Title: Glycine cleavage system transcriptional repressor (PA14_06310) in Pseudomonas aeruginosa

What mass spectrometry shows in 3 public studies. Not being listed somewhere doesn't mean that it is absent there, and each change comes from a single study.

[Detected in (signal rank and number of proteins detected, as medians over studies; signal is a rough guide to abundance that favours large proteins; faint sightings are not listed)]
pellicle biofilm [rank 620 of 1800 (1 study)]

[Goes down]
nutrient-replete growth vs 48 h nitrogen starvation [Pseudomonas aeruginosa UCBPP-PA14 cells in MOPS minimal medium]: 12× (n=4)
3 h vs 1 h of growth [Pseudomonas aeruginosa PA14 liquid cultures]: 1.9× (n=4)